**PF3D7_1017300.1 Golgi re-assembly stacking protein 1, Plasmodium falciparum [C6S3C8]**

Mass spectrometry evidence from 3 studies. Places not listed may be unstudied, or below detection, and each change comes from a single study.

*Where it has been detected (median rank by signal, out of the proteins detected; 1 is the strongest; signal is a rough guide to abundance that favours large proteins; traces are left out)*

cultured cells  rank 1500 of 3800 (2 studies, 1100 to 2000)
asexual blood stage (Plasmodium falciparum with Homo sapiens)  rank 3000 of 5900 (1 study)
gametocytes  rank 2900 of 4300 (1 study)

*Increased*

GID1 knockout vs wild type, in Plasmodium falciparum parasites in cultured human red blood cells, whole cell lysate: 1.5x (n=5)
GID2 knockout vs wild type, in Plasmodium falciparum parasites in cultured human red blood cells, whole cell lysate: 1.6x (n=5)